**Na+/proline symporter (SAOUHSC_00294) in Staphylococcus aureus**

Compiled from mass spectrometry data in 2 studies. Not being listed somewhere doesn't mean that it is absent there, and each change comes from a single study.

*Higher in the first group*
Staphylococcus aureus USA300 JE2 strains grown in Mueller-Hinton broth | monensin-resistant mutant 1 vs susceptible parent strain | 1.8-fold (n=2)
Staphylococcus aureus USA300 JE2 strains grown in Mueller-Hinton broth | monensin-resistant mutant 2 vs susceptible parent strain | 3.9-fold (n=2)
Staphylococcus aureus USA300 JE2 strains grown in Mueller-Hinton broth | monensin-resistant mutant 3 vs susceptible parent strain | 3.4-fold (n=2)
Staphylococcus aureus USA300 JE2 strains grown in Mueller-Hinton broth | monensin-resistant mutant 4 vs susceptible parent strain | 3.4-fold (n=2)
Staphylococcus aureus NCTC 8325 cultures in stationary growth phase | 3.13 µM I16 vs DMSO, stationary phase | 1.7-fold (n=3)